# Homo sapiens TRPS1 Zinc finger transcription factor Trps1

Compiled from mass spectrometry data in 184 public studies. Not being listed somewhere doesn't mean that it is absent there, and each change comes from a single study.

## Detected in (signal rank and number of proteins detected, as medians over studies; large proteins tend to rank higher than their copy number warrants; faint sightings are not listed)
- mammary xenograft tumor (Homo sapiens with Mus musculus): rank 210 of 8100 (1 study)
- MCF7 and T47D cells: rank 310 of 7400 (1 study)
- KKU-100 cells: rank 68 of 130 (1 study)
- BT-549 cells: rank 1200 of 7000 (3 studies, 780 to 2100)
- KG-1 cells: rank 1300 of 6000 (1 study)
- pancreatic cancer cells: rank 1100 of 4000 (1 study)
- MCF7-TR cells: rank 670 of 1300 (1 study)
- osteosarcoma cells: rank 1700 of 7100 (1 study)
- T47D cells: rank 1600 of 5600 (5 studies, 340 to 2500)
- breast tumor: rank 1400 of 4400 (4 studies, 700 to 2000)
- breast: rank 1700 of 5900 (1 study)
- SK-BR-3 cells: rank 1900 of 5700 (2 studies, 980 to 2900)
- MDA-MB-468 cells: rank 2200 of 6700 (3 studies, 1300 to 2200)
- 1321N1 cells: rank 2900 of 11000 (1 study)
- OV231 cells: rank 2500 of 7200 (1 study)
- cartilage chondrocytes: rank 1700 of 3100 (1 study)
- bone marrow mesenchymal stem cells: rank 2600 of 7100 (1 study)
- D283 Med cells: rank 3000 of 9600 (1 study)
- tumor: rank 2400 of 6200 (1 study)
- articular chondrocytes: rank 2600 of 7200 (1 study)
- MCF-7 cells: rank 2500 of 6400 (21 studies, middle half 1400 to 3000)
- JJN-3 cells: rank 3000 of 8400 (1 study)
- valve interstitial cells: rank 2800 of 7600 (1 study)
- HEK293 Flp-In cells: rank 3000 of 8400 (1 study)
- KYSE-270 cells: rank 3000 of 8300 (1 study)
- glioma stem cells: rank 3100 of 8500 (2 studies, 3000 to 3200)
- MFM223 and MDA-MB-231 cells: rank 2900 of 6900 (1 study)
- HAP1 cells: rank 3000 of 7200 (7 studies, 1700 to 4600)
- SaOS-2 cells: rank 2900 of 7000 (1 study)
- cultured breast cell line: rank 3100 of 6900 (1 study)
- THP-1 macrophages: rank 2200 of 3200 (2 studies, 440 to 3900)
- cancer cell lines: rank 3300 of 7300 (1 study)
- THP-1 cells: rank 3100 of 6000 (2 studies, 2600 to 3500)
- giant cell tumor of bone cells: rank 3300 of 7000 (1 study)
- prostate cancer organoids: rank 3400 of 7100 (1 study)
- osteoblasts: rank 3400 of 7100 (1 study)
- Flp-In 293 cells: rank 3600 of 7700 (1 study)
- BT-474 cells: rank 3200 of 6100 (3 studies, 3200 to 4600)
- Flp-In T-REx 293 cells: rank 3800 of 8300 (1 study)
- 22Rv1 cells: rank 3600 of 7300 (1 study)
- mammary epithelial and breast cancer cell lines: rank 2800 of 4300 (1 study)
- HEK293 cells: rank 3600 of 7100 (12 studies, middle half 2700 to 4600)
- NB1 cells: rank 4000 of 8300 (2 studies, 1600 to 6400)
- lentoid bodies: rank 4200 of 8700 (1 study)
- PEO1 cells: rank 3600 of 6300 (1 study)
- HCCLM3 cells: rank 3500 of 5800 (1 study)
- aortic smooth muscle cells: rank 3300 of 5300 (1 study)
- HEK293T cells: rank 3900 of 7400 (7 studies, 2800 to 5800)
- OV81.2 cells: rank 4000 of 7200 (1 study)
- liver metastasis: rank 3900 of 7000 (1 study)
- dermal fibroblasts: rank 3600 of 5900 (1 study)
- MEL202 R625G-DEG cells: rank 4300 of 7900 (1 study)
- KG-1a cells: rank 3800 of 6000 (1 study)
- Hs 578T cells: rank 3600 of 5500 (1 study)
- midbrain organoids: rank 3900 of 6300 (1 study)
- HFFF-TERT fibroblasts (Homo sapiens with Human betaherpesvirus 5): rank 4200 of 7000 (2 studies)
- HFFF-TERT fibroblasts (Homo sapiens with human cytomegalovirus): rank 4300 of 7300 (1 study)
- RC-K8 cells: rank 4600 of 7800 (1 study)
- fibroblasts: rank 4500 of 7300 (1 study)
- HPAC cells: rank 4100 of 6100 (1 study)
- ovarian tumor: rank 4200 of 6400 (1 study)
- fibroblasts (Homo sapiens with Murine respirovirus): rank 4600 of 7300 (1 study)
- RKO cells: rank 4600 of 7300 (1 study)
- synovial membrane: rank 4500 of 7000 (1 study)
- MD55A3 cells: rank 4700 of 7700 (1 study)
- head and neck squamous cell carcinoma tumor: rank 5200 of 9200 (1 study)
- mesenchymal stem cells: rank 4500 of 6800 (1 study)
- A2780 cells: rank 4800 of 7600 (2 studies, 4500 to 5100)
- K029A cells: rank 4300 of 6300 (1 study)
- renal proximal tubular epithelial cells (Homo sapiens with BK polyomavirus): rank 4400 of 6400 (1 study)
- OVCAR-3 cells: rank 5200 of 8700 (2 studies, 4700 to 5600)
- LNCaP cells: rank 4800 of 7600 (2 studies, 4300 to 5400)
- NCI-H1568 cells: rank 4800 of 7200 (1 study)
- HT-1080 cells: rank 5200 of 8500 (2 studies, 4800 to 5600)
- DAOY cells: rank 4800 of 7000 (1 study)
- A375 cells: rank 4700 of 6800 (3 studies, 3700 to 4700)
- PC-3 cells: rank 5200 of 8300 (2 studies, 4100 to 6200)
- U2OS cells: rank 5200 of 8000 (5 studies, 4100 to 6600)
- 293T cells (Homo sapiens with Severe acute respiratory syndrome coronavirus 2): rank 5100 of 7600 (1 study)
- 293T cells: rank 5200 of 7600 (1 study)
- SK-MEL-147 cells: rank 5400 of 8000 (1 study)
- NCI-H929 cells: rank 5600 of 8500 (1 study)
- Huh7 cells: rank 6500 of 11000 (1 study)
- PANC-1 cells: rank 5800 of 8600 (1 study)
- iPSC-derived neural cells: rank 5700 of 8300 (1 study)
- prostate cancer cells: rank 6200 of 9600 (1 study)
- SK-MEL-28 cells: rank 6700 of 11000 (1 study)
- LS180 cells: rank 6800 of 11000 (1 study)
- HCT116 cells: rank 6200 of 9000 (1 study)
- T-REx-293 cells: rank 6200 of 8900 (1 study)
- Merkel cell carcinoma xenograft tumor (Homo sapiens with Mus musculus): rank 7400 of 11000 (1 study)

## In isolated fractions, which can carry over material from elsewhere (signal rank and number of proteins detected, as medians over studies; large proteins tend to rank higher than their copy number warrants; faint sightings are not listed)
- HEK293F cells, nucleus: rank 130 of 5100 (1 study)
- T47D cells, mitochondria: rank 230 of 2100 (1 study)
- HAP1 cells, nucleus: rank 700 of 2400 (1 study)

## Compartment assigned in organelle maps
- nucleus: NCI-H1568 cells, NCI-H1975 cells, NCI-H2009 cells, NCI-H727 cells, U2OS cells, HEK293 cells
- nucleosol: HCC827 cells, MCF7 cells, NCI-H322 cells

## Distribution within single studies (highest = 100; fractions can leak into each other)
- breast cancer cell lines 100, biliary tract cancer cell lines 70, central nervous system cancer cell lines 59, ovary cancer cell lines 50, down to autonomic ganglia cancer cell lines 9
- SK-BR-3 cells 100, HCC1569 cells 96, LCC2 cells 58, MCF7 cells 41, down to HCC1954 cells 24
- T47D cells 100, HCC1419 cells 56, MCF7 cells 39, HCC38 cells 35, down to CAL-51 cells 17
- SUM185PE cells 100, HCC1599 cells 94, HCC2157 cells 93, MDA-MB-453 cells 83, down to MDA-MB-231 cells 27
- KG-1 cells 100, KG-1a cells 13, Mono-Mac-6 cells 3, EOL-1 cells 3, down to NB4 cells 1
- KYSE-270 cells 100, SU.86.86 cells 5
- MCF7 cells 100, SK-MEL-147 cells 28, LPS141 cells 23, BLM cells 19, down to K562 cells 9
- MCF7 cells 100, LNCaP cells 20, K562 cells 19, HEK293 cells 14, down to GAMG cells 4
- T47D cells mitochondria 100, MCF-12F cells mitochondria 13, MDA-MB-231 cells mitochondria 10
- fractions of HEK293T cells: microsomes 100, whole 67, SEC61b-positive ER membrane vesicles 44

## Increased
- human A1847 ovarian cancer cells | dBET6-resistant vs parental | 3.2× (n=4)
- human BT-549 breast cancer cells vs human MCF-10A breast epithelial cells | BT-549 triple-negative breast cancer cells vs non-tumorigenic MCF-10A cells | 9.6× (n=9)
- human HEK293 cells | FLAG-UPF3A overexpression vs wild type | quantified only in UPF3A overexpression (n=4)
- human HEK293T cells | chronic heat stress 39 °C for 1 day vs 37 °C, wild type | 1.8× (n=3)
- human HEK293T cells | chronic heat stress 39 °C for 4 days vs 37 °C, wild type | 1.7× (n=3)
- human HEK293T cells | chronic heat stress 39 °C for 1 day vs 37 °C, Hsp90α knockout | 1.5× (n=3)
- human HEK293T cells | cPDS vs untreated | 3.5× (n=5)
- human HFFF-TERT fibroblasts | MG132 (from 2 h after infection) vs no MG132, in vaccinia virus infection at 12 h | 1.4× (n=3)
- human HT-29 colorectal adenocarcinoma cells | 50 µM mitragynine (24 h) vs DMSO vehicle | 1.9× (n=5)
- human induced pluripotent stem cells differentiated into keratinocytes in culture | passage 0 vs day 17 of differentiation | 1.8× (n=5)
- human K029A melanoma cells | chronic BRAF-inhibitor resistant vs parental, both DMSO-treated | 1.4× (n=3)
- human K562 leukemia cells | CDS2 knockout vs control sgRNA | 1.6× (n=4)
- early-stage non-small cell lung cancer tumours | squamous cell carcinoma vs adenocarcinoma | 1.4× (n=32)
- human ReNcell neural stem cells differentiated into neurons | day 8 vs day 0 of neuronal induction, 2D culture | 1.5× (n=2)

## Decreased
- human BT474 breast cancer cells | 20 µM E2 vs untreated | 1.6× (n=4)
- human HEK293T cells | NDUFB3 knockout vs wild type | 1.5× (n=3)
- human Hs578T breast cancer cells | CD44 siRNA knockdown vs control | 1.8× (n=3)
- NP-40-insoluble fraction of human IMR90 lung fibroblasts | replicative senescent vs proliferative | 1.6× (n=4)
- NP-40-insoluble fraction of human IMR90 lung fibroblasts | replicative senescent vs proliferative, both ATP-supplemented | 1.6× (n=4)
- human induced pluripotent stem cells 201B7 vs human dermal fibroblasts HDF1388 in culture | iPSC 201B7 vs parental dermal fibroblasts | quantified only in Fibroblasts (n=3)
- human LNCaP prostate cancer cells vs human RWPE-1 benign prostate epithelial cells | LNCaP prostate cancer cells vs benign RWPE-1 cells, both in MEM | 2× (n=3)
- human LNCaP cells | compound T (48 h) vs DMSO | 1.6× (n=3)
- human MCF7 breast cancer cells | STARD7 shRNA knockdown vs control shRNA | 3.5× (n=3)
- human MDA-MB-468 breast cancer cells | CD44 siRNA knockdown vs control | 1.7× (n=3)
- in vitro differentiated human SGBS adipocytes | 10 µM TBBPA vs DMSO (8 days) | 1.8× (n=4)
- human SH-SY5Y neuroblastoma cells | differentiation for 10 days vs undifferentiated, wild type | 1.8× (n=3)
- human U251 glioblastoma cells under continuous temozolomide treatment | temozolomide for 6 days vs untreated | 1.5× (n=5)
- human U251 glioblastoma cells under continuous temozolomide treatment | temozolomide for 10 days vs untreated | 1.5× (n=5)
- human UM-Chor1 chordoma cells expressing Cas9 | TBXT-inhibiting DARPin D4 vs control DARPin E3_5, both with IGFBP3 knockout | 1.6× (n=3)

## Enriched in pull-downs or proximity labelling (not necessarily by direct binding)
- engineered vascular tissues (fibrin-based 3D hydrogels) from primary human aortic smooth muscle cells, deglycosylated | guanidine-extracted ECM-enriched fraction vs tissue lysis buffer soluble fraction | 5.4× (n=7)
- BioID streptavidin pull-downs of BirA*-GR from human Flp-In T-REx 293 cells vs streptavidin pull-downs of BirA* control from human Flp-In T-REx 293 cells | BirA*-GR pull-down vs BirA* alone, both with dexamethasone | 4200× (n=2)
- streptavidin BioID pull-downs from human HEK293 T-REx Flp-In cells | BirA*-CAPAM pull-down vs NLS-BirA* | 2.6× (n=3)
- anti-FLAG pull-downs from human HAP1 cells | HDAC1-FLAG pull-down vs control pull-down | 100× (n=3)
- APEX proximity-labelling streptavidin pull-downs from human HEK293 cells expressing mu-opioid receptor | EYA4-APEX vs cytosolic APEX | 5.8× (n=3)
- streptavidin pull-downs from human HEK293 cells | BirA*Flag-tLT330 pull-down vs BirA*Flag alone | 3× (n=3)
- streptavidin pull-downs from human HEK293T cells transiently expressing BirA* fusion proteins | BirA*-LSD1 pull-down vs BirA*-NLS | 2.7× (n=3)
- streptavidin pull-downs from human HEK293T cells transiently expressing BirA* fusion proteins | HDAC1-BirA* pull-down vs BirA*-NLS | 5.4× (n=3)
- streptavidin pull-downs from human HEK293T cells transiently expressing BirA* fusion proteins | BirA*-CoREST1 pull-down vs BirA*-NLS | 4.3× (n=3)
- streptavidin pull-downs from human HEK293T cells transiently expressing BirA* fusion proteins | BirA*-PHF21A pull-down vs BirA*-NLS | 5.1× (n=3)
- streptavidin pull-downs of biotinylated proteins from human HEK293T cells | N-terminal BirA-PAX3-FOXO1 proximity labelling vs BirA alone | quantified only in N-BirA PAX3-FOXO1 (n=4)
- streptavidin pull-downs of biotinylated proteins from human HEK293T cells | C-terminal BirA-PAX3-FOXO1 proximity labelling vs BirA alone | quantified only in C-BirA PAX3-FOXO1 (n=4)
- streptavidin pull-downs of biotinylated proteins from human HEK293T cells expressing BioID-Myc constructs | BioID-Myc-EYA4 pull-down vs BioID-Myc alone | 3.8× (n=4)
- BioID streptavidin pull-downs from human HEK293T cells | TRMT112-BirA* pull-down vs eGFP-BirA* | quantified only in TRMT112 WT (n=5)
- streptavidin pull-downs of biotinylated proteins from human HEK293T cells expressing miniTurbo fusions | MAFG miniTurbo pull-down (DMSO) vs NLS-miniTurbo control | quantified only in MAFG DMSO (n=2)
- streptavidin pull-downs of biotinylated proteins from human HEK293T cells expressing miniTurbo fusions | ZNF746 miniTurbo pull-down (DMSO) vs NLS-miniTurbo control | quantified only in ZNF746 DMSO (n=3)
- streptavidin pull-downs of BioID fusions from human LNCaP cells | FOXA1-BioID vs GFP-BioID | 4.1× (n=3)
- streptavidin pull-downs of biotinylated proteins from human MCF7 cells | MAF long isoform-BioID2-HA pull-down vs myc-BioID2 alone | 15× (n=2)
- streptavidin pull-downs of biotinylated proteins from human MCF7 cells | MAF short isoform-BioID2-HA pull-down vs myc-BioID2 alone | 16× (n=2)
- streptavidin pull-downs of biotinylated proteins from human MCF7 cells | myc-BioID2-MAF long isoform pull-down vs myc-BioID2 alone | 22× (n=2)
- streptavidin pull-downs of biotinylated proteins from human MCF7 cells | myc-BioID2-MAF short isoform pull-down vs myc-BioID2 alone | 31× (n=2)
- streptavidin pull-downs of BioID fusions from human NCI-H660 cells | FOXA1-BioID vs GFP-BioID | quantified only in FOXA1 bait (n=3)
- streptavidin pull-downs of BioID fusions from human NCI-H660 cells | FOXA2-BioID vs GFP-BioID | quantified only in FOXA2 bait (n=3)
- SMANTIS antisense-oligonucleotide pull-downs from UV-crosslinked human THP-1 monocytic cells | SMANTIS pulldown in NTC cells vs SMANTIS knockout cells | 4.2× (n=4)
- streptavidin pull-downs from human U2OS cells expressing myc-BirA* constructs | myc-BirA*-TLE1 proximity labelling vs myc-BirA* alone | quantified only in TLE1 bait (n=2)
- streptavidin pull-downs from human U2OS cells expressing myc-BirA* constructs | myc-BirA*-TLE3 proximity labelling vs myc-BirA* alone | quantified only in TLE3 bait (n=2)
- immunoprecipitates from human U2OS cells | anti-SUMO2/3 IP vs control IgG IP, in SENP3 knockout cells | quantified only in KO SUMO2/3 IP (n=3)

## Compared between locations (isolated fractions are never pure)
- Homo sapiens HEK293F cells | nuclear fraction vs cytoplasmic fraction | quantified only in nucleus input (n=4)
- human HEK293T cells expressing cleavable epitope-tagged SEC61b | microsomes vs cell lysate | 1.4× higher (n=3)

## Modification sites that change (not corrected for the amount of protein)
- K331 acetylation (Q9UHF7): human HAP1 cells | HDAC3 knockout with catalytically inactive HDAC3 vs wild type | 2.7× lower (n=3)
- K693 acetylation (Q9UHF7): human HAP1 cells | HDAC3 knockout with catalytically inactive HDAC3 vs wild type | 1.5× lower (n=3)
- S1041 phosphorylation (Q9UHF7): human OVCAR5 ovarian cancer cells | cisplatin for 24 h vs untreated, V5-CT45 cells | 2× higher (n=4)
- S1066 phosphorylation (Q9UHF7): human 59M ovarian cancer cells | CT45 siRNA vs control siRNA, untreated | 2.4× lower (n=4)
- S1066 phosphorylation (Q9UHF7): human 59M ovarian cancer cells | CT45 siRNA vs control siRNA, carboplatin | 1.7× lower (n=4)
- S1066 phosphorylation (Q9UHF7): human OVCAR-8 ovarian cancer cells | brigatinib (2.5 µM, 24 h) vs untreated | 1.5× higher (n=3)
- S1066 phosphorylation (Q9UHF7): human retinal pigment epithelial cells | USP7 inhibitor (2 h) vs untreated | 1.4× lower (n=3)
- S1066 phosphorylation (Q9UHF7): human retinal pigment epithelial cells | USP7 inhibitor (4 h) vs untreated | 1.5× lower (n=2)
- S1066 phosphorylation (Q9UHF7): human retinal pigment epithelial cells | okadaic acid vs untreated | 1.8× lower (n=3)
- S1066 phosphorylation (Q9UHF7): human RPE-1 retinal pigment epithelial cells | DYRK1A(WT)-SFB overexpression vs parental | 1.8× higher (n=4)
- S1066 phosphorylation (Q9UHF7): human RPE-1 retinal pigment epithelial cells | kinase-dead DYRK1A(K188R)-SFB vs wild-type DYRK1A-SFB overexpression | 1.9× lower (n=4)
- S1081 phosphorylation (Q9UHF7): human OVCAR5 ovarian cancer cells | cisplatin for 24 h vs untreated, V5 control cells | 2.3× higher (n=4)
- S1081 phosphorylation (Q9UHF7): human OVCAR5 ovarian cancer cells | cisplatin for 24 h vs untreated, V5-CT45 cells | 3.1× higher (n=4)
- S1081 phosphorylation (Q9UHF7): human RPE-1 retinal pigment epithelial cells | DYRK1A(WT)-SFB overexpression vs parental | 1.5× higher (n=4)
- S1081 phosphorylation (Q9UHF7): human RPE-1 retinal pigment epithelial cells | kinase-dead DYRK1A(K188R)-SFB vs wild-type DYRK1A-SFB overexpression | 1.6× lower (n=4)
- S1081 and/or S1085 phosphorylation (Q9UHF7): human MCF7 breast cancer cells | long-term oestrogen deprivation (LTED) vs estradiol-supplemented wild type | 3× higher (n=3)
- S1085 phosphorylation (Q9UHF7): human OVCAR5 ovarian cancer cells | cisplatin for 24 h vs untreated, V5 control cells | 2.7× higher (n=4)
- S1085 phosphorylation (Q9UHF7): human OVCAR5 ovarian cancer cells | cisplatin for 24 h vs untreated, V5-CT45 cells | 3.3× higher (n=4)
- S1085 phosphorylation (Q9UHF7): human RPE-1 retinal pigment epithelial cells | DYRK1A(WT)-SFB overexpression vs parental | 1.4× higher (n=4)
- S1085 phosphorylation (Q9UHF7): human RPE-1 retinal pigment epithelial cells | kinase-dead DYRK1A(K188R)-SFB vs wild-type DYRK1A-SFB overexpression | 1.5× lower (n=4)
- S127 phosphorylation (Q9UHF7): human cardiac myocytes (HCM) in culture | 10% serum (10 min) vs untreated | 1.6× lower (n=4)
- S127 phosphorylation (Q9UHF7): human OVCAR5 ovarian cancer cells | cisplatin for 24 h vs untreated, V5-CT45 cells | 2.5× higher (n=4)
- S14 phosphorylation (Q9UHF7): human cardiac myocytes (HCM) in culture | 10% serum (10 min) vs untreated | 2.7× higher (n=4)
- S157 phosphorylation (Q9UHF7): human OVCAR-8 ovarian cancer cells | brigatinib (2.5 µM, 24 h) vs untreated | 1.6× higher (n=3)
- S216 phosphorylation (Q9UHF7): human BL-2 Burkitt lymphoma cells | 30 min anti-IgM stimulation vs unstimulated, both with DMSO solvent | 1.4× higher (n=2)
- S216 phosphorylation (Q9UHF7): human PANC-1 pancreatic carcinoma cells | vvDD-IL2 vaccinia virus infection vs mock | 1.3× higher (n=4)
- S216 phosphorylation (Q9UHF7): human RPE-1 retinal pigment epithelial cells | DYRK1A(WT)-SFB overexpression vs parental | 1.3× higher (n=4)
- S892 phosphorylation (Q9UHF7): human PANC-1 pancreatic carcinoma cells | vvDD-IL2 vaccinia virus infection vs mock | 1.4× lower (n=4)
- S892 phosphorylation (Q9UHF7): human RPE1 epithelial cells | DYRK1B-SFB overexpression (doxycycline, 36 h) vs DYRK1B control line | 1.8× higher (n=2)
- S90 phosphorylation (Q9UHF7): human A549-ACE2 cells | SARS-CoV-2 infection (24 h) vs mock | 1.6× lower (n=3)
- S90 phosphorylation (Q9UHF7): human BL-2 Burkitt lymphoma cells | 30 min anti-IgM stimulation vs unstimulated, both with DMSO solvent | 1.8× lower (n=2)
- S90 phosphorylation (Q9UHF7): human MCF7 breast cancer cells | long-term oestrogen deprivation (LTED) vs estradiol-supplemented wild type | 4× higher (n=3)
- S90 phosphorylation (Q9UHF7): human U251 glioblastoma cells | 10 µM ALGERNON (72 h) vs untreated | 1.8× higher (n=4)
- S978 phosphorylation (Q9UHF7): human BL-2 Burkitt lymphoma cells | 30 min anti-IgM stimulation vs unstimulated, both with DMSO solvent | 1.6× higher (n=2)
- T751 phosphorylation (Q9UHF7): human cardiac myocytes (HCM) in culture | 10% serum (10 min) vs untreated | 2.7× higher (n=4)
- T751 phosphorylation (Q9UHF7): human ML-1 cells | 10% serum (10 min) vs untreated | 2.4× higher (n=4)
- T815 phosphorylation (Q9UHF7): human cardiac myocytes (HCM) in culture | 10% serum (10 min) vs untreated | 9.7× higher (n=4)
- Y806 phosphorylation (Q9UHF7): human BT-474 cells | 10% serum (10 min) vs untreated | 4.2× lower (n=4)
- Y806 phosphorylation (Q9UHF7): human cardiac myocytes (HCM) in culture | 10% serum (10 min) vs untreated | 7.9× lower (n=4)
- Y806 phosphorylation (Q9UHF7): human DLD-1 cells | 10% serum (10 min) vs untreated | 7.5× higher (n=4)
- Y806 phosphorylation (Q9UHF7): human ML-1 cells | 10% serum (10 min) vs untreated | 6.7× lower (n=4)